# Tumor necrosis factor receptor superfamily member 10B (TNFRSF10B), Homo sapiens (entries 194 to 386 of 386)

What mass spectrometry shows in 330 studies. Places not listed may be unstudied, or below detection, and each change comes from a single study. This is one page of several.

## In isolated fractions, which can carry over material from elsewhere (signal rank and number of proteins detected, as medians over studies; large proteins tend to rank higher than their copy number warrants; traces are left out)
  NLF cells, plasma membrane	no. 960 of 4300 (1 study)
  iPSC-derived astrocytes, extracellular vesicles	no. 910 of 3600 (1 study)
  rhabdomyosarcoma cells, membranes	no. 900 of 3300 (1 study)
  iPSC-derived astrocytes, extracellular vesicles (Homo sapiens with JC polyomavirus)	no. 1100 of 3600 (1 study)
  LS1034 cells, culture medium	no. 1400 of 5700 (1 study)
  engineered vascular tissue, soluble extract	no. 1800 of 8100 (1 study)

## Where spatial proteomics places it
  plasma membrane	Flp-In 293 cells, HFFF2 cells, HCC827 cells, HEK293 cells, SGBS adipocytes, SGBS preadipocytes, iNeurons, A549 cells

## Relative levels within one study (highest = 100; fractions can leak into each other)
  soft tissue cancer cell lines 100, pleura cancer cell lines 75, stomach cancer cell lines 74, prostate cancer cell lines 70, down to haematopoietic and lymphoid cancer cell lines 22
  hCMEC/D3 cells plasma membrane 100, hCMEC/D3 cells crude membranes 63, HBMEC/ciB cells plasma membrane 42, HBMEC/ciB cells crude membranes 25
  BT-549 cells 100, HCC1569 cells 31, HCC1937 cells 24, MCF7 cells 22, down to SK-BR-3 cells 12
  SUM149PT cells 100, CAL-51 cells 67, HCC38 cells 53, T47D cells 52, down to HCC1419 cells 28
  BT-549 cells 100, MDA-MB-231 cells 56, SUM185PE cells 48, HCC1937 cells 44, down to HCC1599 cells 26
  REH cells cell surface 100, TOM-1 cells cell surface 94, SUP-B15 cells cell surface 84, EBV B lymphoblastoid cells cell surface 78, down to KOPN-8 cells cell surface 18
  SK-MEL-3 cells 100, SK-MEL-1 cells 53, G-361 cells 37, A375 cells 27, down to SH-4 cells 9
  COG-LL-355h cells 100, MN-60 cells 86, 380 cells 66, COG-LL-356h cells 53, down to 697 cells 12
  SU.86.86 cells 100, KYSE-270 cells 27, TT cells 1
  Caco-2 cells membranes 100, PNT2 cells membranes 7
  fractions of trophectoderm stem cells: extracellular vesicles 100, nanovesicles 12, whole 8
  SK-N-AS cells 100, Jurkat cells 38, CAL-33 cells 36, HEK293T cells 34
  fractions of MDA-MB-231 cells: small extracellular vesicles 100, blebbisomes 64, motile vesicles 43, large extracellular vesicles 32

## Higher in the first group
  human 1BR3-hTERT immortalized fibroblasts | 6 Gy irradiation (48 h) vs untreated, in PBRM1 knockout cells | 2x (n=2)
  human 22Rv1 prostate cancer cells | long-term zinc treatment vs untreated | 3.5x (n=3)
  human A375 melanoma cells | A922500 (DGAT1 inhibitor, 72 h) vs untreated | 1.7x (n=3)
  human A375 melanoma cells | TYW2 knockout vs wild type | 1.7x (n=6)
  human A375 melanoma cells | gemcitabine (20 nM, 24 h) vs untreated | 1.7x (n=3)
  human A375 melanoma cells | riboflavin-deficient vs 1 µM riboflavin medium, 144 h | 1.5x (n=5)
  human A375 melanoma cells | CR-1-31-B (10 nM, 36 h) vs DMSO | 1.8x (n=4)
  human A549 lung carcinoma cells | 4 Gy ionizing radiation vs unirradiated, both control siRNA | 1.7x (n=3)
  human A549 lung carcinoma cells | 4 Gy ionizing radiation vs unirradiated, both PRDX6 knockdown | 2.2x (n=3)
  human A549-ACE2 cells | tubercidin vs DMSO, SARS-CoV infected | 2.4x (n=4)
  human A549-ACE2 cells | tubercidin vs DMSO, SARS-CoV-2 infected | 2.7x (n=4)
  human BT-12 atypical teratoid/rhabdoid tumor cells | KIF3A knockdown vs control siRNA | 2.1x (n=4)
  human Calu-3 lung adenocarcinoma cells | alpha variant SARS-CoV-2 (7 days) vs not infected | 1.3x (n=3)
  primary human coronary artery endothelial cells cultured for 7 days | 1% O2 vs 20% O2 for 7 days | 6.8x (n=5)
  cultured human cells | covalent PIN1 inhibitor CL41 vs DMSO | 2.1x (n=2)
  cultured human cells | covalent PIN1 inhibitor CL71 vs DMSO | 1.7x (n=2)
  cultured human cells (FamC set) | Torin plus ATR inhibitor vs Torin alone | 2.7x (n=4)
  cultured human cells (FamB set) | Torin plus ATR inhibitor vs Torin alone | 3.6x (n=4)
  subcellular fractions of human fibroblast cells | Sendai virus infection vs uninfected | 1.7x (n=3)
  human HCT116 cells with auxin-inducible degron-tagged UPF1 | auxin-induced UPF1 depletion (12 h) vs DMSO | 1.7x (n=3)
  human HCT116 cells with auxin-inducible degron-tagged UPF1 | auxin-induced UPF1 depletion (15 h) vs DMSO | 1.9x (n=5)
  human HCT116 cells with auxin-inducible degron-tagged UPF1 | auxin-induced UPF1 depletion (18 h) vs DMSO | 2.1x (n=5)
  human HCT116 cells with auxin-inducible degron-tagged UPF1 | auxin-induced UPF1 depletion (24 h) vs DMSO | 2.2x (n=4)
  human HEK293 Flp-In T-REx cells with tetracycline-induced KRAS-APEX2 fusion | KRAS G12D vs wild-type KRAS expression | 2x (n=3)
  mitoplasts from human HEK293 cells | ATPAF1, ATPAF2 and FMC1 triple knockout vs wild type | 1.6x (n=2)
  human HEK293T cells | chronic heat stress 39 °C for 1 day vs 37 °C, wild type | 1.9x (n=3)
  human HEK293T cells | chronic heat stress 39 °C for 4 days vs 37 °C, wild type | 3.1x (n=3)
  human HEK293T cells | chronic heat stress 39 °C for 1 day vs 37 °C, Hsp90α knockout | 1.8x (n=3)
  human HEK293T cells | chronic heat stress 39 °C for 4 days vs 37 °C, Hsp90α knockout | 4x (n=3); this study has 2 more such comparisons
  extracellular vesicles from human HEK-293T cells | TSPAN3 overexpression vs CD63 overexpression | 1.6x (n=3)
  human HEK293T cells | NDUFAF1 knockout vs wild type | 1.6x (n=3)
  human HEK293T cells | MG132 vs DMSO in complete medium | 1.9x (n=4)
  human HEK293T cells | MG132 vs DMSO in cysteine-free medium | 1.7x (n=4)
  lysosomes purified from human HEK293T cells | LYSET knockout vs wild type | 9.8x (n=3)
  human Hep3B hepatoma cells with endogenous PNPLA3 (HiBiT-tagged) | PNPLA3-I148M vs wild-type PNPLA3, both treated with oleic acid for 16 h | 1.9x (n=8)
  human HFF-1 foreskin fibroblasts | HCMV infection (72 h) vs mock, in wild-type cells | 1.8x (n=4)
  human HT-1080 fibrosarcoma cells | miR-940 overexpression vs control pre-miR transfection | 2.6x (n=4)
  human HT-1080 fibrosarcoma cells | elesclomol with CuCl2 vs vehicle (DMSO) | 1.9x (n=3)
  human HT-1080 fibrosarcoma cells | RSL3 vs vehicle (DMSO) | 1.7x (n=3)
  human HT29 colorectal cancer cells | PHD2 and GSTP1 double knockout vs control | 2.5x (n=3)
  human Huh7 cells | 10 µM DUBTAC A1 (48 h) vs DMSO | 1.5x (n=3)
  human Huh7 hepatoma cells | 1 mM FAC vs untreated | 1.8x (n=4)
  human Huh7 hepatoma cells | 10 mM FAC vs untreated | 3.3x (n=4)
  human Huh7 hepatoma cells | 1 mM FAC with copper vs untreated | 2x (n=4)
  human Huh7 hepatoma cells | 10 mM FAC with copper vs untreated | 3.2x (n=4)
  induced hepatocytes differentiated from human iPSCs in culture vs human induced pluripotent stem cells | induced hepatocytes vs iPSCs, both control | 2.1x (n=5)
  H9 human embryonic stem cells differentiating into induced neurons by NGN2 induction | day 4 vs day 0 of neuronal differentiation | 1.7x (n=2)
  H9 human embryonic stem cells differentiating into induced neurons by NGN2 induction | day 6 vs day 0 of neuronal differentiation | 1.6x (n=2)
  H9 human embryonic stem cells differentiating into induced neurons by NGN2 induction | day 8 vs day 0 of neuronal differentiation | 1.7x (n=2)
  H9 human embryonic stem cells differentiating into induced neurons by NGN2 induction | day 10 vs day 0 of neuronal differentiation | 2x (n=2)
  H9 human embryonic stem cells differentiating into induced neurons by NGN2 induction | day 12 vs day 0 of neuronal differentiation | 1.9x (n=2)
  human ChiPS4 induced pluripotent stem cells | ML792 (400 nM, 48 h) vs DMSO vehicle | quantified only in ML792 48 h (n=4)
  human KOLF2.1J iPSCs differentiated into neurons in culture | day 10 of neuronal differentiation vs undifferentiated iPSCs | 1.6x (n=5)
  human KOLF2.1J iPSCs differentiated into neurons in culture | day 14 of neuronal differentiation vs undifferentiated iPSCs | 2.5x (n=5)
  human KOLF2.1J iPSCs differentiated into neurons in culture | day 21 of neuronal differentiation vs undifferentiated iPSCs | 2.3x (n=5)
  human KOLF2.1J iPSCs differentiated into neurons in culture | day 28 of neuronal differentiation vs undifferentiated iPSCs | 2.2x (n=5)
  human Ff-I01 iPSCs differentiated into hepatocyte-like cells in 2D culture | day 11 of differentiation vs day 0 iPSCs | 1.7x (n=3)
  human Ff-I01 iPSCs differentiated into hepatocyte-like cells in 2D culture | day 13 of differentiation vs day 0 iPSCs | 2.4x (n=3)
  human Ff-I01 iPSCs differentiated into hepatocyte-like cells in 2D culture | day 17 of differentiation vs day 0 iPSCs | 3.4x (n=2)
  human Ff-I01 iPSCs differentiated into hepatocyte-like cells in 2D culture | day 21 of differentiation vs day 0 iPSCs | 2.3x (n=3)
  human K029A melanoma cells | chronic BRAF-inhibitor resistant vs parental, both DMSO-treated | 1.7x (n=3)
  chronically BRAF-inhibitor adapted human K029A melanoma cells | pitavastatin (24 h) vs DMSO, in LacZ-expressing cells | 1.3x (n=3)
  human K562 leukemia cells | CDS2 knockout vs control sgRNA | 1.7x (n=4)
  lysosomes isolated by Lyso-IP from human K562 CRISPRi cells (total lysosomal extract) | MYLIP knockdown vs non-targeting control | 1.6x (n=3)
  lysosomes isolated by Lyso-IP from human K562 CRISPRi cells (total lysosomal extract) | ATP6V1E1 knockdown vs non-targeting control | 2.8x (n=3)
  human LNCaP prostate cancer cells vs human RWPE-1 benign prostate epithelial cells | LNCaP prostate cancer cells vs benign RWPE-1 cells, both in MEM | 1.9x (n=3)
  human LNCaP cells grown in charcoal-stripped serum medium | 10 nM R1881 vs ethanol vehicle | 2.9x (n=3)
  human LUHMES cells differentiated towards neurons in culture | day 15 of differentiation vs day 0, wild type | 1.9x (n=3)
  membrane proteins from human lung adenocarcinoma cell lines | CL1-5 cell line vs CL1-0 cell line | 3.1x (n=3)
  human MCF7 breast cancer cells | tamoxifen-resistant (TAMR) vs parental, both serum-starved and unstimulated | 1.6x (n=3)
  human MDA-MB-231 breast cancer cells | PLXNB2 siRNA knockdown vs control siRNA, both as clusters | 1.6x (n=3)
  human MDA-MB-231 breast cancer cells | palbociclib (7 days) vs DMSO, in serum-containing medium | 2.6x (n=2)
  human MDA-MB-231 breast cancer cells | palbociclib (7 days) vs DMSO, serum-free medium for the last 24 h | 1.7x (n=3)
  human MDA-MB-231 triple-negative breast cancer cells | radioresistant vs parental (radiosensitive) | 2.8x (n=3)
  Mel-167 circulating melanoma tumor cell line with doxycycline-inducible CTTN shRNA | doxycycline-induced CTTN knockdown vs uninduced | 2.4x (n=3)
  human MEL202 uveal melanoma cells with SF3B1 R625G mutation | talazoparib (50 nM, 48 h) vs DMSO | 1.5x (n=3)
  human NCI-H1944 lung adenocarcinoma cells | IFN-γ (48 h) vs no IFN-γ, both with negative control siRNA | 1.5x (n=3)
  human NCI-H1944 lung adenocarcinoma cells | IFN-γ (48 h) vs no IFN-γ, both with PTP4A1 siRNA | 1.8x (n=3)
  human NCI-H660 cells | compound T (48 h) vs DMSO | 1.6x (n=3)
  human OE33 oesophageal adenocarcinoma cells | radioresistant OE33R vs parental radiosensitive OE33P | 2x (n=4)
  human OMM2.5 uveal melanoma cells expressing Cas9 with a doxycycline-inducible CDS2 sgRNA | doxycycline-induced CDS2 knockout vs DMSO vehicle | 2.6x (n=3)
  human OVCAR3 ovarian cancer cells | wheldone (1 µM, 24 h) vs DMSO | 1.5x (n=3)
  human PANC-1 pancreatic cancer cells | PRLX-93936 (500 nM, 10 h) vs DMSO | 2x (n=3)
  human pancreatic ductal adenocarcinoma cells | JWJ-01-306 (5 days) vs DMSO | 1.7x (n=3)
  pancreatic cells differentiated in vitro from human embryonic stem cell line HUES8 | day 59 duct-like organoids vs day 13 pancreatic progenitors | 1.4x (n=3)
  human PaTu-8902 pancreatic cancer cells | 5 uM brequinar (7 days) vs DMSO | 1.6x (n=3)
  human PaTu-8988T pancreatic cancer cells | 5 uM brequinar (24 h) vs DMSO | 1.5x (n=3)
  human PC3 cells | compound T (48 h) vs DMSO | 1.6x (n=3)
  human PC-3 prostate cancer cells | β-boswellic acid (50 µM, 48 h) vs untreated | 2.2x (n=3)
  human RPE1 cells arrested in G1 with palbociclib | palbociclib 6 days vs 2 days | 1.6x (n=3)
  human RPE1 cells arrested in G1 with palbociclib | palbociclib alone (enlarged) vs palbociclib plus Torin1 for 6 days | 1.4x (n=3)
  human RPE1 cells arrested in G1 with palbociclib | enlarged cells vs contact-inhibited cells, both in palbociclib for 6 days | 1.6x (n=3)
  human RWPE-1 benign prostate epithelial cells | KSFM vs MEM culture medium in RWPE-1 cells | 1.6x (n=3)
  in vitro differentiated human SGBS adipocytes | 10 µM TBBPA vs DMSO (8 days) | 7.5x (n=4)
  in vitro differentiated human SGBS adipocytes | 10 µM TCBPA vs DMSO (8 days) | 2.4x (n=4)
  human SH-SY5Y neuroblastoma cells | FT671 vs DMSO, undifferentiated | 6.6x (n=3)
  human SH-SY5Y neuroblastoma cells | retinoic acid in 10% FBS for 6 days vs undifferentiated | 3.8x (n=3)
  human SH-SY5Y neuroblastoma cells | retinoic acid then retinoic acid plus TPA in 10% FBS for 6 days vs undifferentiated | 4.3x (n=3)
  human SH-SY5Y neuroblastoma cells | retinoic acid in 3% FBS for 6 days vs undifferentiated | 2.6x (n=3)
  human SH-SY5Y neuroblastoma cells | retinoic acid then retinoic acid plus TPA in 3% FBS for 6 days vs undifferentiated | 3x (n=3)
  human SH-SY5Y neuroblastoma cells | differentiation for 10 days vs undifferentiated, wild type | 2.5x (n=3)
  human SK-MEL-2 melanoma cells | CDS2 knockout vs control sgRNA | 2.4x (n=4)
  human SW1222 colorectal cancer cells | acidic pH 6.4 vs pH 7.4, both in hypoxia | 2.8x (n=3)
  small extracellular vesicles from human triple-negative breast cancer cells | chloroquine vs untreated | 1.8x (n=3)
  human U2OS osteosarcoma cells | Nutlin-3a (24 h) vs DMSO, in parental cells | 2.6x (n=10)
  human U2OS osteosarcoma cells | Nutlin-3a (24 h) vs DMSO, in RFX7 knock-out cells | 2.1x (n=10)
  primary human umbilical vein endothelial cells (HUVEC) | 1 mM glyoxal (48 h) vs untreated | 1.7x (n=4)
  primary human umbilical vein endothelial cells (HUVEC) cultured in vitro | 1 mM glyoxal (48 h) vs untreated | 1.5x (n=4)
  human VL-17A cells (HepG2 derivative overexpressing alcohol dehydrogenase and CYP2E1) | 100 mM ethanol for 48 h vs untreated | 2.1x (n=5)
  human WERI-RB1 retinoblastoma cells | etoposide-resistant WERI-ETOR vs parental WERI-RB1 | 2.2x (n=5)
  secreted proteins in culture medium of human WI-26 fibroblasts | GRASP55 knockout vs wild type | 1.7x (n=4)

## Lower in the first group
  human 22Rv1 prostate cancer cells expressing CRISPRi | PTGES3 CRISPRi knockdown vs control sgRNA | 2.7x (n=3)
  human A549 lung epithelial cells | A. baumannii outer membrane vesicles (100 μg/ml, 3 h) vs PBS | 1.4x (n=5)
  human stem cell-derived lung alveolar type II epithelial cells | nsp15 H235A EndoU mutant vs wild-type SARS-CoV-2 (72 h) | 1.5x (n=3)
  human ASC/TERT1 adipose-derived mesenchymal stem cells carrying a control shRNA vector | osteogenic induction for 14 days vs growth medium (day 0), control shRNA cells | 2.5x (n=3)
  cultured human brain endothelial cells | interferon gamma vs untreated | 2.9x (n=3)
  human BT-549 breast cancer cells vs human MCF-10A breast epithelial cells | BT-549 triple-negative breast cancer cells vs non-tumorigenic MCF-10A cells | 2.5x (n=9)
  cultured human cardiac endothelial cells | interferon gamma vs untreated | 3.2x (n=3)
  human CRL-1620 brain cancer cells | Plasmax vs EMEM culture medium | 1.7x (n=3)
  embryoid bodies differentiated from human HS980 embryonic stem cells vs human HS980 embryonic stem cells | embryoid body differentiation vs undifferentiated stem cells | 1.3x (n=3)
  FACS-sorted erythroid cells from in vitro differentiation of human CD34+ hematopoietic stem and progenitor cells | polychromatophilic stage vs late basophilic stage | 2x (n=4)
  human H460 lung cancer cells | TM9SF2 knockdown vs non-targeting shRNA control | 1.8x (n=3)
  human HCT116 cells | indisulam (24 h) vs DMSO | 1.7x (n=6)
  human HEK293 Flp-In T-REx cells | ATP5MG-tFT expression vs no fusion protein | quantified only in no fusion (n=4)
  human HEK293 cells | MFN2-FLAG re-expression vs MFN2 knockout | 1.7x (n=5)
  extracellular vesicles from human HEK-293T cells | TSPAN2 overexpression vs CD63 overexpression | 2.7x (n=3)
  human HEK293T cells | MLN4924 vs DMSO in complete medium | 2.1x (n=4)
  human HEK293T cells | MLN4924 vs DMSO in cysteine-free medium | 1.6x (n=4)
  human Huh7 hepatoma cells | MERS-CoV infection (24 h) vs mock | 1.6x (n=3)
  cultured human umbilical vein endothelial cells | interferon gamma vs untreated | 4.5x (n=3)
  H9 human embryonic stem cells differentiating into induced neurons by NGN2 induction | day 1 vs day 0 of neuronal differentiation | 1.7x (n=2)
  human induced pluripotent stem cells 201B7 vs human dermal fibroblasts HDF1388 in culture | iPSC 201B7 vs parental dermal fibroblasts | 1.5x (n=3)
  human induced pluripotent stem cells differentiated into keratinocytes in culture | passage 0 vs day 17 of differentiation | 1.5x (n=5)
  human Ff-I01 iPSCs differentiated into hepatocyte-like cells in 2D culture | day 4 of differentiation vs day 0 iPSCs | 1.9x (n=2)
  human jejunal enteroids derived from adult stem cells | apical-out suspension culture vs Matrigel culture, both in differentiation medium for 6 days | quantified only in Matrigel enteroids (n=4)
  human K029A melanoma cells | pitavastatin plus GGPP vs pitavastatin alone, in BRAF-inhibitor resistant cells | 1.3x (n=3)
  cultured human kidney endothelial cells | interferon gamma vs untreated | 2.8x (n=3)
  immortalized human KM155C25 skeletal muscle satellite cells | differentiation day 2 (48 h) vs proliferating myoblasts (day -1) | 1.4x (n=3)
  immortalized human KM155C25 skeletal muscle satellite cells | differentiation day 3 (72 h) vs proliferating myoblasts (day -1) | 1.6x (n=3)
  immortalized human KM155C25 skeletal muscle satellite cells | differentiation day 4 (96 h) vs proliferating myoblasts (day -1) | 1.6x (n=3)
  early-stage non-small cell lung cancer tumours | squamous cell carcinoma vs adenocarcinoma | 1.4x (n=32)
  primary human myotubes differentiated in culture from skeletal muscle myoblasts in serum-free medium | IGF1 supplementation vs none, day 5 of differentiation | 1.8x (n=4)
  primary human myotubes differentiated in culture from skeletal muscle myoblasts in serum-free medium | day 10 vs day 1 of differentiation, without IGF1 | 3.8x (n=4)
  primary human myotubes differentiated in culture from skeletal muscle myoblasts in serum-free medium | day 10 vs day 1 of differentiation, with IGF1 | 3.8x (n=4)
  human PANC-1 pancreatic carcinoma cells | vvDD-IL15 vaccinia virus infection vs mock | 1.3x (n=4)
  primary human retinal endothelial cells | miR-143 mimic vs scrambled control miRNA | 2.3x (n=4)
  human SUM159 breast cancer cells | MZ1-resistant vs parental | 1.6x (n=4)

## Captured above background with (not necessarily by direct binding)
  anti-HA pull-downs from human A549 cells expressing HA-tagged viral proteins | HA-SARS-CoV-2 ORF3 pull-down vs control pull-down | 8.5x (n=4)
  streptavidin pull-downs of surface proximity-biotinylated proteins from human BLM melanoma cells | anti-PD-L1 proximity biotinylation pull-down vs IgG1 isotype control | 6.7x (n=3)
  streptavidin pull-downs from sucrose-gradient fractions of human cells expressing MyrPalm-BirA* vs streptavidin pull-downs from sucrose-gradient fractions of human cells expressing BirA* | MyrPalm-BirA* with biotin vs non-targeted BirA* | quantified only in MyrPalm plus biotin (n=2)
  anti-FLAG pull-downs from human HEK293 cells | FLAG-ACAD11 pull-down vs empty vector control pull-down | 2.1x (n=5)
  cell surface of human 293T cells | biotinylated glycoproteins vs non-biotinylated background, TECPR2 mutant cells | quantified only in MUT surface (n=4)
  streptavidin pull-downs of biotinylated proteins from human MRC-5/hTERT lung fibroblasts expressing TurboID fusions | IFNAR1-TurboID vs Lyn11-GFP-TurboID, both with IFN-α2 for 60 min | 2.9x (n=3)
  streptavidin pull-downs from patient-derived glioblastoma culture U3017MG | endocytosed biotinylated capture vs control capture, hypoxia | 5.6x (n=3)
  NeutrAvidin pull-downs from polarized human T84 cell monolayers on transwell inserts | basolateral biotinylated pull-down vs non-biotinylated background | 2.7x (n=4)
  surface-biotinylated proteins from human U-87 MG glioblastoma cells | biotin-labelled surface pull-down vs no-biotin control | quantified only in U87 biotin (n=3)
  streptavidin pull-downs from human U87MG glioma cells | surface-biotinylated capture vs control capture, normoxia | quantified only in Surface normoxia (n=3)
  streptavidin pull-downs from human U87MG glioma cells | surface-biotinylated capture vs control capture, hypoxia | quantified only in Surface hypoxia (n=3)
  streptavidin pull-downs from human U87MG glioma cells | endocytosed biotinylated capture vs control capture, normoxia | quantified only in Endocytosed normoxia (n=3)
  streptavidin pull-downs from human U87MG glioma cells | endocytosed biotinylated capture vs control capture, hypoxia | quantified only in Endocytosed hypoxia (n=3)

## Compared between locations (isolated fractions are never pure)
  Homo sapiens | cancer-associated fibroblasts vs cancer cell lines | 2.7x higher (n=3)
  Homo sapiens cardiac progenitor cells extracellular vesicles | P1 subpopulation vs unfractionated bulk sEVs | 2.2x higher (n=4)
  Homo sapiens cardiac progenitor cells extracellular vesicles | P2 subpopulation vs unfractionated bulk sEVs | 2.8x higher (n=4)
  Homo sapiens plasma membrane | HBMEC/ciB vs hCMEC/D3 plasma membrane | 2.1x lower (n=3)
  Homo sapiens hCMEC/D3 cells | plasma membrane vs crude membrane in hCMEC/D3 cells | 1.5x higher (n=3)
  Homo sapiens | immortalized HCMEC/D3 cells vs primary HBMVEC | 3.7x lower (n=3)
  extracellular vesicles from human MDA-MB-231 breast cancer cells | MoVes vs small EVs | 2.2x lower (n=3)
  human SW480 colorectal cancer cells | small extracellular vesicles vs cell lysate | quantified only in SW480 sEV (n=3)
  human SW480 colorectal cancer cells | large extracellular vesicles vs cell lysate | quantified only in SW480 lEV (n=3)
  human SW620 colorectal cancer cells | small extracellular vesicles vs cell lysate | quantified only in SW620 sEV (n=3)
  human SW620 colorectal cancer cells | large extracellular vesicles vs cell lysate | quantified only in SW620 lEV (n=3)
  human SW620 colorectal cancer cells | small membrane-bound remnants vs cell lysate | quantified only in SW620 sMB-R (n=3)
  Homo sapiens trophectoderm stem cells | extracellular vesicles vs whole cell lysate | 14x higher (n=6)